ZFAND1 interactome by Virotrap in human HEK293T cells, full-length bait versus eDHFR control

ZFAND1 is a small zinc-finger protein with AN1-type domains that helps clear stress granules by recruiting VCP (p97) and the 26S proteasome. Full-length ZFAND1 was fused to the HIV-1 GAG protein and expressed in HEK293T cells, where the fusion and its partners are packed into virus-like particles that bud into the medium. These particles were captured through a FLAG-tagged VSV-G envelope protein and compared with particles carrying the bacterial enzyme eDHFR as a control bait.

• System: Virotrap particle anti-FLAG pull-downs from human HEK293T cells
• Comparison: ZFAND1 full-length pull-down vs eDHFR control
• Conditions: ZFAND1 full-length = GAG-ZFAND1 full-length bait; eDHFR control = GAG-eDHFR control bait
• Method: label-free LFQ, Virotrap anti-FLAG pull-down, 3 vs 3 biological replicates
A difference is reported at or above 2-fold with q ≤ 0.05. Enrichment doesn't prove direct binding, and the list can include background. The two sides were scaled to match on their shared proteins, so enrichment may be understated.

Of 403 proteins tested, 34 were enriched.

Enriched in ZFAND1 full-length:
• 26S proteasome regulatory subunit 6A (PSMC3)  8.3×, 3/3 agree, q=0.03
• Proteasome subunit alpha type-3 (PSMA3)  6.7×, 3/3 agree, q=4e-05
• Proteasome subunit alpha type-7 (PSMA7)  5.8×, 3/3 agree, q=0.0001
• 26S proteasome non-ATPase regulatory subunit 6 (PSMD6)  4.4×, 3/3 agree, q=5e-05
• 26S proteasome non-ATPase regulatory subunit 1 (PSMD1)  4.4×, 3/3 agree, q=0.0002
• 26S proteasome non-ATPase regulatory subunit 13 (PSMD13)  4.1×, 3/3 agree, q=0.0002
• 26S proteasome non-ATPase regulatory subunit 2 (PSMD2)  3.8×, 3/3 agree, q=5e-05
• 26S proteasome non-ATPase regulatory subunit 11 (PSMD11)  3.8×, 3/3 agree, q=0.001
• 26S proteasome regulatory subunit 4 (PSMC1)  3.8×, 3/3 agree, q=5e-05
• 26S proteasome non-ATPase regulatory subunit 7 (PSMD7)  3.4×, 3/3 agree, q=5e-05
• 26S proteasome non-ATPase regulatory subunit 12 (PSMD12)  3.2×, 3/3 agree, q=0.0001
• 26S proteasome regulatory subunit 6B (PSMC4)  3×, 3/3 agree, q=0.005
• UV excision repair protein RAD23 homolog B (RAD23B)  3×, 3/3 agree, q=0.0003
• 26S proteasome regulatory subunit 8 (PSMC5)  2.9×, 3/3 agree, q=0.0002
• 26S proteasome regulatory subunit 10B (PSMC6)  2.9×, 3/3 agree, q=8e-05
• 26S proteasome regulatory subunit 7 (PSMC2)  2.8×, 3/3 agree, q=7e-05
• 26S proteasome non-ATPase regulatory subunit 3 (PSMD3)  2.7×, 3/3 agree, q=0.0002
• Valine--tRNA ligase (VARS1)  2.6×, 3/3 agree, q=0.04
• 26S proteasome non-ATPase regulatory subunit 14 (PSMD14)  2.4×, 3/3 agree, q=0.001
• Transitional endoplasmic reticulum ATPase (VCP)  2.4×, 3/3 agree, q=0.002
• Methionine--tRNA ligase, cytoplasmic (MARS1)  2.4×, 3/3 agree, q=0.02
• Stalled ribosome sensor GCN1 (GCN1)  2×, 3/3 agree, q=0.03
• Multifunctional protein CAD (CAD)  2×, 3/3 agree, q=0.01

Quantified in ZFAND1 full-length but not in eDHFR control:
• AN1-type zinc finger protein 1 (ZFAND1)  3/3 replicates
• Proteasome subunit beta type-6 (PSMB6)  3/3 replicates
• Proteasome subunit alpha type-6 (PSMA6)  3/3 replicates
• Proteasome subunit beta type-4 (PSMB4)  3/3 replicates
• Proteasome subunit beta type-1 (PSMB1)  3/3 replicates
• Proteasome subunit beta type-3 (PSMB3)  3/3 replicates
• Proteasome subunit beta type-2 (PSMB2)  3/3 replicates
• Large ribosomal subunit protein uL14 (RPL23)  3/3 replicates
• 26S proteasome non-ATPase regulatory subunit 8 (PSMD8)  3/3 replicates
• Thioredoxin-like protein 1 (TXNL1)  3/3 replicates
• Ubiquitin carboxyl-terminal hydrolase isozyme L5 (UCHL5)  3/3 replicates

Most of the enriched proteins are subunits of the 26S proteasome, covering the 19S regulatory ATPases (PSMC1–6), non-ATPase subunits (PSMD) and 20S core subunits (PSMA, PSMB). Proteasome-associated factors UCHL5, TXNL1 and RAD23B are also enriched, as is VCP, consistent with ZFAND1's role in linking these machines.